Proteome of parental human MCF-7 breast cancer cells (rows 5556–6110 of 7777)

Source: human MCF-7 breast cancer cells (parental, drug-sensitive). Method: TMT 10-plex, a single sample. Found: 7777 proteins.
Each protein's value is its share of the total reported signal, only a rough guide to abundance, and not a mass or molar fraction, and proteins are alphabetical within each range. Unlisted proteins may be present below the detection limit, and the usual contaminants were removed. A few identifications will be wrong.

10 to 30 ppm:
gene_name	description
ABCC10	ATP-binding cassette sub-family C member 10
ABCG1	ATP-binding cassette sub-family G member 1
ABHD17B	Alpha/beta hydrolase domain-containing protein 17B
ABHD2	Monoacylglycerol lipase ABHD2
ACBD7	Acyl-CoA-binding domain-containing protein 7
ACSS2	Acetyl-coenzyme A synthetase, cytoplasmic
ADAT1	tRNA-specific adenosine deaminase 1
ADD3	Gamma-adducin
ADGRL1	Adhesion G protein-coupled receptor L1
ADGRL2	Adhesion G protein-coupled receptor L2
ADNP2	Activity-dependent neuroprotector homeobox protein 2
ADSS1	Adenylosuccinate synthetase isozyme 1
AHCYL2	Adenosylhomocysteinase 3
AKAP11	A-kinase anchor protein 11
ALG9	Alpha-1,2-mannosyltransferase ALG9
AMBRA1	Activating molecule in BECN1-regulated autophagy protein 1
AMMECR1L	AMMECR1-like protein
AMZ2	Archaemetzincin-2
ANKIB1	Ankyrin repeat and IBR domain-containing protein 1
ANKRD13A	Ankyrin repeat domain-containing protein 13A
ANKRD40	Ankyrin repeat domain-containing protein 40
ANTXR1	Anthrax toxin receptor 1
ANXA8	Annexin A8
AP1S2	AP-1 complex subunit sigma-2
AP5S1	AP-5 complex subunit sigma-1
ARHGEF10	Rho guanine nucleotide exchange factor 10
ARHGEF5	Rho guanine nucleotide exchange factor 5
ARL5B	ADP-ribosylation factor-like protein 5B
ARLN	Sarcoplasmic/endoplasmic reticulum calcium ATPase regulator ARLN
ARMC9	LisH domain-containing protein ARMC9
ARMCX2	Armadillo repeat-containing X-linked protein 2
ARRB2	Beta-arrestin-2
ARSD	Arylsulfatase D
ASH1L	Histone-lysine N-methyltransferase ASH1L
ATF7	Cyclic AMP-dependent transcription factor ATF-7
ATN1	Atrophin-1
ATP10A	Phospholipid-transporting ATPase VA
AURKB	Aurora kinase B
B3GALT6	Beta-1,3-galactosyltransferase 6
B3GNT2	N-acetyllactosaminide beta-1,3-N-acetylglucosaminyltransferase 2
BAHD1	Bromo adjacent homology domain-containing 1 protein
BCL2L1	Apoptosis regulator Bcl-X
BCL3	B-cell lymphoma 3 protein
BET1	BET1 homolog
BICRA	BRD4-interacting chromatin-remodeling complex-associated protein
BIN3	Bridging integrator 3
BIRC2	Baculoviral IAP repeat-containing protein 2
BLOC1S1	Biogenesis of lysosome-related organelles complex 1 subunit 1
BMP2K	BMP-2-inducible protein kinase
BMPR2	Bone morphogenetic protein receptor type-2
BNIP3	BCL2/adenovirus E1B 19 kDa protein-interacting protein 3
BOD1	Biorientation of chromosomes in cell division protein 1
BORCS5	BLOC-1-related complex subunit 5
BRD9	Bromodomain-containing protein 9
BUB1	Mitotic checkpoint serine/threonine-protein kinase BUB1
C1orf43	Protein C1orf43
CAAP1	Caspase activity and apoptosis inhibitor 1
CACFD1	Calcium channel flower homolog
CALCOCO1	Calcium-binding and coiled-coil domain-containing protein 1
CAPS	Calcyphosin
CARD19	Caspase recruitment domain-containing protein 19
CASC3	Protein CASC3
CAVIN2	Caveolae-associated protein 2
CBLL1	E3 ubiquitin-protein ligase Hakai
CCDC134	Coiled-coil domain-containing protein 134
CCDC167	Coiled-coil domain-containing protein 167
CCDC71L	Coiled-coil domain-containing protein 71L
CCDC85C	Coiled-coil domain-containing protein 85C
CCND3	G1/S-specific cyclin-D3
CD58	Lymphocyte function-associated antigen 3
CD99	CD99 antigen
CDAN1	Codanin-1
CDC20	Cell division cycle protein 20 homolog
CDC37L1	Hsp90 co-chaperone Cdc37-like 1
CDK10	Cyclin-dependent kinase 10
CDK16	Cyclin-dependent kinase 16
CDKN1A	Cyclin-dependent kinase inhibitor 1
CEACAM5	Cell adhesion molecule CEACAM5
CEBPA	CCAAT/enhancer-binding protein alpha
CELSR1	Cadherin EGF LAG seven-pass G-type receptor 1
CELSR3	Cadherin EGF LAG seven-pass G-type receptor 3
CENPN	Centromere protein N
CENPP	Centromere protein P
CENPQ	Centromere protein Q
CENPU	Centromere protein U
CEP350	Centrosome-associated protein 350
CEP41	Centrosomal protein of 41 kDa
CEP44	Centrosomal protein of 44 kDa
CETN3	Centrin-3
CFB	Complement factor B
CHCHD1	Small ribosomal subunit protein mS37
CHCHD5	Coiled-coil-helix-coiled-coil-helix domain-containing protein 5
CHMP4C	Charged multivesicular body protein 4c
CHPT1	Cholinephosphotransferase 1
CHRAC1	Chromatin accessibility complex protein 1
CISD3	CDGSH iron-sulfur domain-containing protein 3, mitochondrial
CIZ1	Cip1-interacting zinc finger protein
CLDND1	Claudin domain-containing protein 1
CLEC3B	Tetranectin
CLN5	Bis(monoacylglycero)phosphate synthase CLN5
CNOT6	CCR4-NOT transcription complex subunit 6
CNOT6L	CCR4-NOT transcription complex subunit 6-like
COMMD1	COMM domain-containing protein 1
COMMD2	COMM domain-containing protein 2
COMMD5	COMM domain-containing protein 5
COX17	Cytochrome c oxidase copper chaperone
CREB1	Cyclic AMP-responsive element-binding protein 1
CRLF3	Cytokine receptor-like factor 3
CRYAB	Alpha-crystallin B chain
CTU1	Cytoplasmic tRNA 2-thiolation protein 1
CUEDC2	CUE domain-containing protein 2
CUL7	Cullin-7
CUX2	Homeobox protein cut-like 2
CXADR	Coxsackievirus and adenovirus receptor
CYB561	Cytochrome b-561
CYP2J2	Cytochrome P450 2J2
DCTN5	Dynactin subunit 5
DDX11	ATP-dependent DNA helicase DDX11
DGKH	Diacylglycerol kinase eta
DGKZ	Diacylglycerol kinase zeta
DGLUCY	D-glutamate cyclase, mitochondrial
DIAPH3	Protein diaphanous homolog 3
DIP2C	Disco-interacting protein 2 homolog C
DKK1	Dickkopf-related protein 1
DLGAP4	Disks large-associated protein 4
DNAH5	Dynein axonemal heavy chain 5
DOCK8	Dedicator of cytokinesis protein 8
DPCD	Protein DPCD
DPH1	2-(3-amino-3-carboxypropyl)histidine synthase subunit 1
DPH2	2-(3-amino-3-carboxypropyl)histidine synthase subunit 2
DPH5	Diphthine methyl ester synthase
DPY19L3	Probable C-mannosyltransferase DPY19L3
DUSP11	RNA/RNP complex-1-interacting phosphatase
DUSP12	Dual specificity protein phosphatase 12
DYNC2H1	Cytoplasmic dynein 2 heavy chain 1
E2F4	Transcription factor E2F4
E2F6	Transcription factor E2F6
EDEM2	ER degradation-enhancing alpha-mannosidase-like protein 2
EHD2	EH domain-containing protein 2
EI24	Etoposide-induced protein 2.4 homolog
EIPR1	EARP and GARP complex-interacting protein 1
ELP6	Elongator complex protein 6
ENG	Endoglin
EPG5	Ectopic P granules protein 5 homolog
EPN2	Epsin-2
ERI3	ERI1 exoribonuclease 3
ERN1	Serine/threonine-protein kinase/endoribonuclease IRE1
ERVK3-1	Endogenous retrovirus group K3 member 1
ESRRA	Steroid hormone receptor ERR1
ETNK1	Ethanolamine kinase 1
F8A1	40-kDa huntingtin-associated protein
FAAP100	Fanconi anemia core complex-associated protein 100
FADD	FAS-associated death domain protein
FAM114A1	Protein NOXP20
FAM120B	Constitutive coactivator of peroxisome proliferator-activated receptor gamma
FAM234B	Protein FAM234B
FAM241A	Uncharacterized protein FAM241A
FAM241B	Protein FAM241B
FANCG	Fanconi anemia group G protein
FARP1	FERM, ARHGEF and pleckstrin domain-containing protein 1
FAT1	Protocadherin Fat 1
FBH1	DNA helicase
FBXO21	F-box only protein 21
FBXO7	F-box only protein 7
FGF2	Fibroblast growth factor 2
FGFR4	Fibroblast growth factor receptor 4
FHIP1B	FHF complex subunit HOOK-interacting protein 1B
FKBPL	FK506-binding protein-like
FKRP	Ribitol 5-phosphate transferase FKRP
FLCN	Folliculin
FLVCR1	Choline/ethanolamine transporter FLVCR1
FPGS	Folylpolyglutamate synthase, mitochondrial
FRA10AC1	Protein FRA10AC1
GALNT14	Polypeptide N-acetylgalactosaminyltransferase 14
GALT	Galactose-1-phosphate uridylyltransferase
GATC	Glutamyl-tRNA(Gln) amidotransferase subunit C, mitochondrial
GBP1	Guanylate-binding protein 1
GDF15	Growth/differentiation factor 15
GHDC	GH3 domain-containing protein
GIT2	ARF GTPase-activating protein GIT2
GLUD2	Glutamate dehydrogenase 2, mitochondrial
GORASP1	Golgi reassembly-stacking protein 1
GPC4	Glypican-4
GPSM1	G-protein-signaling modulator 1
GRAMD1A	Protein Aster-A
GSKIP	GSK3B-interacting protein
GTF3A	Transcription factor IIIA
GTPBP8	GTP-binding protein 8
GZF1	GDNF-inducible zinc finger protein 1
HABP2	Factor VII-activating protease
HAUS1	HAUS augmin-like complex subunit 1
HAUS7	HAUS augmin-like complex subunit 7
HDAC3	Histone deacetylase 3
HDAC6	Protein deacetylase HDAC6
HDHD2	Haloacid dehalogenase-like hydrolase domain-containing protein 2
HEATR5A	HEAT repeat-containing protein 5A
HLA-DQB1	HLA class II histocompatibility antigen, DQ beta 1 chain
HLA-DRB1	HLA class II histocompatibility antigen, DRB1 beta chain
HLA-E	HLA class I histocompatibility antigen, alpha chain E
HMGN5	High mobility group nucleosome-binding domain-containing protein 5
HMGXB4	HMG domain-containing protein 4
HOOK3	Protein Hook homolog 3
HSD3B7	3 beta-hydroxysteroid dehydrogenase type 7
HSP90AA4P	Putative heat shock protein HSP 90-alpha A4
ICA1	Islet cell autoantigen 1
IKBKB	Inhibitor of nuclear factor kappa-B kinase subunit beta
IL18	Interleukin-18
ING2	Inhibitor of growth protein 2
ING4	Inhibitor of growth protein 4
INO80C	INO80 complex subunit C
INTS15	Integrator complex subunit 15
IQSEC2	IQ motif and SEC7 domain-containing protein 2
ITPR1	Inositol 1,4,5-trisphosphate receptor
JADE1	Protein Jade-1
JMJD6	Bifunctional arginine demethylase and lysyl-hydroxylase JMJD6
KAT14	Cysteine-rich protein 2-binding protein
KAT6B	Histone acetyltransferase KAT6B
KATNA1	Katanin p60 ATPase-containing subunit A1
KATNB1	Katanin p80 WD40 repeat-containing subunit B1
KBTBD4	Kelch repeat and BTB domain-containing protein 4
KCMF1	E3 ubiquitin-protein ligase KCMF1
KCNN4	Intermediate conductance calcium-activated potassium channel protein 4
KCTD10	BTB/POZ domain-containing adapter for CUL3-mediated RhoA degradation protein 3
KCTD15	BTB/POZ domain-containing protein KCTD15
KCTD18	BTB/POZ domain-containing protein KCTD18
KCTD5	BTB/POZ domain-containing protein KCTD5
KCTD9	BTB/POZ domain-containing protein KCTD9
KHDC4	KH homology domain-containing protein 4
KHNYN	Protein KHNYN
KIAA1217	Sickle tail protein homolog
KMT5A	N-lysine methyltransferase KMT5A
KTI12	Protein KTI12 homolog
LETMD1	LETM1 domain-containing protein 1
LHPP	Phospholysine phosphohistidine inorganic pyrophosphate phosphatase
LIPA	Lysosomal acid lipase/cholesteryl ester hydrolase
LRP2	Low-density lipoprotein receptor-related protein 2
LY6K	Lymphocyte antigen 6K
LYRM1	LYR motif-containing protein 1
LYSMD2	LysM and putative peptidoglycan-binding domain-containing protein 2
LYSMD3	LysM and putative peptidoglycan-binding domain-containing protein 3
LZTR1	Leucine-zipper-like transcriptional regulator 1
MALSU1	Mitochondrial assembly of ribosomal large subunit protein 1
MAN2C1	Alpha-mannosidase 2C1
MAP2	Microtubule-associated protein 2
MAP3K4	Mitogen-activated protein kinase kinase kinase 4
MAP3K5	Mitogen-activated protein kinase kinase kinase 5
MAP3K7	Mitogen-activated protein kinase kinase kinase 7
MAP4K3	Mitogen-activated protein kinase kinase kinase kinase 3
MAPK8	Mitogen-activated protein kinase 8
MAPKAPK2	MAP kinase-activated protein kinase 2
MAPRE3	Microtubule-associated protein RP/EB family member 3
MAU2	MAU2 chromatid cohesion factor homolog
MBTD1	MBT domain-containing protein 1
MCM10	Protein MCM10 homolog
MELK	Maternal embryonic leucine zipper kinase
METTL5	rRNA N6-adenosine-methyltransferase METTL5
MFSD1	Major facilitator superfamily domain-containing protein 1
MGAT4A	Alpha-1,3-mannosyl-glycoprotein 4-beta-N-acetylglucosaminyltransferase A
MICA	MHC class I polypeptide-related sequence A
MIEF1	Mitochondrial dynamics protein MID51
MIER1	Mesoderm induction early response protein 1
MIF4GD	MIF4G domain-containing protein
MKLN1	Muskelin
MLKL	Mixed lineage kinase domain-like protein
MLLT10	Protein AF-10
MLLT3	Protein AF-9
MLST8	Target of rapamycin complex subunit LST8
MLX	Max-like protein X
MMADHC	Cobalamin trafficking protein CblD
MPZL2	Myelin protein zero-like protein 2
MRPL51	Large ribosomal subunit protein mL51
MSLN	Mesothelin
MT-ND1	NADH-ubiquinone oxidoreductase chain 1
MTARC2	Mitochondrial amidoxime reducing component 2
MTFR1L	Mitochondrial fission regulator 1-like
MTHFD2L	Bifunctional methylenetetrahydrofolate dehydrogenase/cyclohydrolase 2, mitochondrial
MTMR14	Phosphatidylinositol-3,5-bisphosphate 3-phosphatase MTMR14
MTMR3	Phosphatidylinositol-3,5-bisphosphate 3-phosphatase MTMR3
MTMR4	Protein-tyrosine-phosphatase
MTRF1L	Peptide chain release factor 1-like, mitochondrial
MYD88	Myeloid differentiation primary response protein MyD88
NAALADL2	Inactive N-acetylated-alpha-linked acidic dipeptidase-like protein 2
NAPEPLD	N-acyl-phosphatidylethanolamine-hydrolyzing phospholipase D
NAT1	Arylamine N-acetyltransferase 1
NAT14	Probable N-acetyltransferase 14
NCK2	Cytoplasmic protein NCK2
NCKIPSD	NCK-interacting protein with SH3 domain
NEB	Nebulin
NEK9	Serine/threonine-protein kinase Nek9
NET1	Neuroepithelial cell-transforming gene 1 protein
NF1	Neurofibromin
NFATC2IP	NFATC2-interacting protein
NFIB	Nuclear factor 1 B-type
NFYB	Nuclear transcription factor Y subunit beta
NGLY1	N-glycanase 1
NME2P1	Putative nucleoside diphosphate kinase
NME6	Nucleoside diphosphate kinase
NOCT	Nocturnin
NOTCH1	Neurogenic locus notch homolog protein 1
NR2C2	Nuclear receptor subfamily 2 group C member 2
NR2C2AP	Nuclear receptor 2C2-associated protein
NSMAF	Protein FAN
NUDT19	Acyl-coenzyme A diphosphatase NUDT19
NXN	Nucleoredoxin
OGFOD2	2-oxoglutarate and iron-dependent oxygenase domain-containing protein 2
OMA1	Metalloendopeptidase OMA1, mitochondrial
ORC6	Origin recognition complex subunit 6
OSBPL10	Oxysterol-binding protein-related protein 10
OSBPL1A	Oxysterol-binding protein-related protein 1
OSBPL5	Oxysterol-binding protein-related protein 5
P3H3	Prolyl 3-hydroxylase 3
P3H4	Endoplasmic reticulum protein SC65
PACSIN1	Protein kinase C and casein kinase substrate in neurons protein 1
PAGR1	PAXIP1-associated glutamate-rich protein 1
PAIP2	Polyadenylate-binding protein-interacting protein 2
PANK2	Pantothenate kinase 2, mitochondrial
PCBD2	Pterin-4-alpha-carbinolamine dehydratase 2
PCDHB2	Protocadherin beta-2
PDE8A	High affinity cAMP-specific and IBMX-insensitive 3',5'-cyclic phosphodiesterase 8A
PDK2	[Pyruvate dehydrogenase (acetyl-transferring)] kinase isozyme 2, mitochondrial
PDSS1	All trans-polyprenyl-diphosphate synthase PDSS1
PET100	Protein PET100 homolog, mitochondrial
PEX1	Peroxin-1
PEX13	Peroxisomal membrane protein PEX13
PEX5	Peroxisomal targeting signal 1 receptor
PEX6	Peroxisomal ATPase PEX6
PHAF1	Phagosome assembly factor 1
PHF1	PHD finger protein 1
PHF12	PHD finger protein 12
PHRF1	PHD and RING finger domain-containing protein 1
PHYKPL	5-phosphohydroxy-L-lysine phospho-lyase
PIAS2	E3 SUMO-protein ligase PIAS2
PIGX	Phosphatidylinositol-glycan biosynthesis class X protein
PITPNC1	Cytoplasmic phosphatidylinositol transfer protein 1
PITPNM1	Membrane-associated phosphatidylinositol transfer protein 1
PLD2	Phospholipase D2
PLPP6	Polyisoprenoid diphosphate/phosphate phosphohydrolase PLPP6
PLSCR3	Phospholipid scramblase 3
PMF1	Polyamine-modulated factor 1
POC1A	POC1 centriolar protein homolog A
POU2F1	POU domain, class 2, transcription factor 1
PPM1L	Protein phosphatase 1L
PPP1R14B	Protein phosphatase 1 regulatory subunit 14B
PRKAR1B	cAMP-dependent protein kinase type I-beta regulatory subunit
PRKCZ	Protein kinase C zeta type
PRNP	Major prion protein
PRR14	Proline-rich protein 14
PRRT3	Proline-rich transmembrane protein 3
PRSS8	Prostasin
PSMB8	Proteasome subunit beta type-8
PSPH	O-phosphoserine phosphohydrolase
PTAR1	Protein prenyltransferase alpha subunit repeat-containing protein 1
PTDSS2	Phosphatidylserine synthase 2
PTPRS	Receptor-type tyrosine-protein phosphatase S
PUS7L	Pseudouridylate synthase PUS7L
PUSL1	tRNA pseudouridine synthase-like 1
RAB3A	Ras-related protein Rab-3A
RAB3B	Ras-related protein Rab-3B
RAB40C	Ras-related protein Rab-40C
RAB4B	Ras-related protein Rab-4B
RAB6B	Ras-related protein Rab-6B
RAD9A	Cell cycle checkpoint control protein RAD9A
RANBP10	Ran-binding protein 10
RASAL1	RasGAP-activating-like protein 1
RASAL2	Ras GTPase-activating protein nGAP
RASEF	Ras and EF-hand domain-containing protein
RBBP8NL	RBBP8 N-terminal-like protein
RBCK1	RanBP-type and C3HC4-type zinc finger-containing protein 1
RBL1	Retinoblastoma-like protein 1
RBL2	Retinoblastoma-like protein 2
RBMS2	RNA-binding motif, single-stranded-interacting protein 2
RBX1	E3 ubiquitin-protein ligase RBX1
RECQL4	ATP-dependent DNA helicase Q4
RELL1	RELT-like protein 1
RERE	Arginine-glutamic acid dipeptide repeats protein
RERG	Ras-related and estrogen-regulated growth inhibitor
REST	RE1-silencing transcription factor
RETREG2	Reticulophagy regulator 2
RETREG3	Reticulophagy regulator 3
RFK	Riboflavin kinase
RHBDF1	Inactive rhomboid protein 1
RHOF	Rho-related GTP-binding protein RhoF
RIPOR1	Rho family-interacting cell polarization regulator 1
RLIG1	RNA ligase 1
RMI2	RecQ-mediated genome instability protein 2
RNF10	E3 ubiquitin-protein ligase RNF10
RNF167	E3 ubiquitin-protein ligase RNF167
RNF185	
RNF34	E3 ubiquitin-protein ligase RNF34
ROGDI	Protein rogdi homolog
RPE	Ribulose-phosphate 3-epimerase
RPUSD4	Pseudouridylate synthase RPUSD4, mitochondrial
RRAGA	Ras-related GTP-binding protein A
RSAD1	Radical S-adenosyl methionine domain-containing protein 1, mitochondrial
RSPRY1	RING finger and SPRY domain-containing protein 1
RXYLT1	Ribitol-5-phosphate xylosyltransferase 1
SACS	Sacsin
SCAP	Sterol regulatory element-binding protein cleavage-activating protein
SCAPER	S phase cyclin A-associated protein in the endoplasmic reticulum
SCYL3	Protein-associating with the carboxyl-terminal domain of ezrin
SDC4	Syndecan-4
SEMA4B	Semaphorin-4B
SENP2	Sentrin-specific protease 2
SENP7	Sentrin-specific protease 7
SEPHS2	Selenide, water dikinase 2
SEPSECS	O-phosphoseryl-tRNA(Sec) selenium transferase
SEPTIN5	Septin
SEPTIN6	Septin-6
SERINC3	Serine incorporator 3
SERPINI1	Neuroserpin
SH3BP5	SH3 domain-binding protein 5
SHKBP1	SH3KBP1 binding protein 1, isoform CRA_c
SHROOM3	Protein Shroom3
SIDT2	SID1 transmembrane family member 2
SIGMAR1	Sigma non-opioid intracellular receptor 1
SIRT2	NAD-dependent protein deacetylase sirtuin-2
SIRT5	NAD-dependent protein deacylase sirtuin-5, mitochondrial
SLC1A4	Neutral amino acid transporter A
SLC25A21	Mitochondrial 2-oxodicarboxylate carrier
SLC25A26	S-adenosylmethionine mitochondrial carrier protein
SLC25A36	Solute carrier family 25 member 36
SLC25A51	Mitochondrial nicotinamide adenine dinucleotide transporter SLC25A51
SLC35A1	CMP-sialic acid transporter
SLC35A2	UDP-galactose translocator
SLC35A3	UDP-N-acetylglucosamine transporter
SLC38A2	Sodium-coupled neutral amino acid symporter 2
SLC41A3	Solute carrier family 41 member 3
SLC7A2	Cationic amino acid transporter 2
SMAD3	Mothers against decapentaplegic homolog 3
SMAD4	Mothers against decapentaplegic homolog
SMG5	Nonsense-mediated mRNA decay factor SMG5
SMPD2	Sphingomyelin phosphodiesterase 2
SNRNP48	U11/U12 small nuclear ribonucleoprotein 48 kDa protein
SNX17	Sorting nexin-17
SNX18	Sorting nexin-18
SNX29	Sorting nexin-29
SNX7	Sorting nexin-7
SOX2	Transcription factor SOX-2
SPC25	Kinetochore protein Spc25
SPNS1	Protein spinster homolog 1
SPPL2A	Signal peptide peptidase-like 2A
SPRYD7	SPRY domain-containing protein 7
SRCIN1	SRC kinase-signaling inhibitor 1
SS18L1	Calcium-responsive transactivator
ST7	Suppressor of tumorigenicity 7 protein
STARD3	StAR-related lipid transfer protein 3
STIM2	Stromal interaction molecule 2
STK25	Serine/threonine-protein kinase 25
SUV39H1	Histone-lysine N-methyltransferase SUV39H1
SYNE1	Nesprin-1
SYNJ1	Synaptojanin-1
TAB1	TGF-beta-activated kinase 1 and MAP3K7-binding protein 1
TADA1	Transcriptional adapter 1
TAF1C	TATA box-binding protein-associated factor RNA polymerase I subunit C
TAF5L	TAF5-like RNA polymerase II p300/CBP-associated factor-associated factor 65 kDa subunit 5L
TARBP2	RISC-loading complex subunit TARBP2
TBC1D1	TBC1 domain family member 1
TBC1D10A	TBC1 domain family member 10A
TBC1D13	TBC1 domain family member 13
TBC1D20	TBC1 domain family member 20
TBC1D22A	TBC1 domain family member 22A
TBC1D4	TBC1 domain family member 4
TBP	TATA-box-binding protein
TBPL1	TATA box-binding protein-like 1
TCAF2C	TRPM8 channel-associated factor 2C
TCEAL1	Transcription elongation factor A protein-like 1
TDP1	Tyrosyl-DNA phosphodiesterase 1
TEAD1	Transcriptional enhancer factor TEF-1
TECPR2	Tectonin beta-propeller repeat-containing protein 2
TEDC1	Tubulin epsilon and delta complex protein 1
TEFM	Transcription elongation factor, mitochondrial
TFPT	TCF3 fusion partner
TGS1	Trimethylguanosine synthase
THAP11	THAP domain-containing protein 11
TIMP3	Metalloproteinase inhibitor 3
TMCC1	Transmembrane and coiled-coil domains protein 1
TMEM131	Transmembrane protein 131
TMEM135	Transmembrane protein 135
TMEM164	Transmembrane protein 164
TMEM201	Transmembrane protein 201
TMEM259	Membralin
TMEM51	Transmembrane protein 51
TMEM70	Transmembrane protein 70, mitochondrial
TMEM9B	Transmembrane protein 9B
TNS1	Tensin-1
TOE1	Target of EGR1 protein 1
TP53BP2	Apoptosis-stimulating of p53 protein 2
TP53RK	EKC/KEOPS complex subunit TP53RK
TPM2	Tropomyosin beta chain
TPMT	Thiopurine S-methyltransferase
TPP1	Tripeptidyl-peptidase 1
TRAF2	TNF receptor-associated factor 2
TRAPPC11	Trafficking protein particle complex subunit 11
TRAPPC14	Trafficking protein particle complex subunit 14
TRIM11	E3 ubiquitin-protein ligase TRIM11
TRIM21	E3 ubiquitin-protein ligase TRIM21
TRIT1	tRNA dimethylallyltransferase
TRMT61B	tRNA (adenine(58)-N(1))-methyltransferase, mitochondrial
TSPAN13	Tetraspanin-13
TSPAN14	Tetraspanin
TSPAN6	Tetraspanin-6
TSPO	Translocator protein
TTC14	Tetratricopeptide repeat protein 14
TTI2	TELO2-interacting protein 2
TUFT1	Tuftelin
TUT1	RNA-binding motif protein 21
TVP23B	Golgi apparatus membrane protein TVP23 homolog
TYW5	tRNA wybutosine-synthesizing protein 5
UBIAD1	UbiA prenyltransferase domain-containing protein 1
UBL3	Ubiquitin-like protein 3
UBL7	Ubiquitin-like protein 7
UCKL1	Uridine-cytidine kinase-like 1
UEVLD	Ubiquitin-conjugating enzyme E2 variant 3
ULBP2	UL16-binding protein 2
UNK	RING finger protein unkempt homolog
USF1	Upstream stimulatory factor 1
USF2	Upstream stimulatory factor 2
USP16	Ubiquitin carboxyl-terminal hydrolase 16
USP33	Ubiquitin carboxyl-terminal hydrolase 33
USP42	Ubiquitin carboxyl-terminal hydrolase 42
VGF	Neurosecretory protein VGF
VLDLR	Very low-density lipoprotein receptor
VPS41	Vacuolar protein sorting-associated protein 41 homolog
VWA1	von Willebrand factor A domain-containing protein 1
WASHC3	Coiled-coil domain-containing protein 53
WBP4	WW domain-binding protein 4
WDCP	WD repeat and coiled-coil-containing protein
WRN	Bifunctional 3'-5' exonuclease/ATP-dependent helicase WRN
XYLT2	Xylosyltransferase 2
YIF1A	Protein YIF1A
YIPF1	Protein YIPF1
ZBTB48	Zinc finger and BTB domain-containing protein 48
ZBTB7A	Zinc finger and BTB domain-containing protein 7A
ZBTB9	Zinc finger and BTB domain-containing protein 9
ZC3H3	Zinc finger CCCH domain-containing protein 3
ZC3HAV1L	Zinc finger CCCH-type antiviral protein 1-like
ZCRB1	U11/U12 small nuclear ribonucleoprotein 31 kDa protein
ZFX	Zinc finger X-chromosomal protein
ZMYM1	Zinc finger MYM-type protein 1
ZNF143	Zinc finger protein 143
ZNF146	Zinc finger protein OZF
ZNF277	Zinc finger protein 277
ZNF281	Zinc finger protein 281
ZNF3	Zinc finger protein 3
ZNF330	Nucleolar autoantigen 36
ZNF444	Zinc finger protein 444
ZNF639	Zinc finger protein 639
ZNF646	Zinc finger protein 646
ZNF761	Zinc finger protein 761
ZNF787	Zinc finger protein 787
ZNF865	Zinc finger protein 865
ZNHIT1	Zinc finger HIT domain-containing protein 1
ZRSR2	U2 small nuclear ribonucleoprotein auxiliary factor 35 kDa subunit-related protein 2
ZSWIM8	Zinc finger SWIM domain-containing protein 8
ZYG11B	Protein zyg-11 homolog B